SH3 domain containing GRB2 like 1, endophilin A2 (SH3GL1), Canis lupus

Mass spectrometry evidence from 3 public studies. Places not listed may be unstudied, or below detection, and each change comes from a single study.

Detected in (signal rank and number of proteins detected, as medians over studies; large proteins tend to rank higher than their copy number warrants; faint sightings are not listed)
• endothelial colony-forming cells; #1600 of 7200 (1 study)

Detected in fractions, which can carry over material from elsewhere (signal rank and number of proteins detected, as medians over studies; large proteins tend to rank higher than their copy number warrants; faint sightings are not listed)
• dog uterine stromal cells, extracellular vesicles; #46 of 2200 (1 study)

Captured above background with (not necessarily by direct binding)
• streptavidin pull-downs of APEX2 proximity-labelled proteins from MDCK-II cells; Pals1-APEX2-EGFP with H2O2 (0 min) vs no-peroxide control: quantified only in Pals1 0 min (n=3)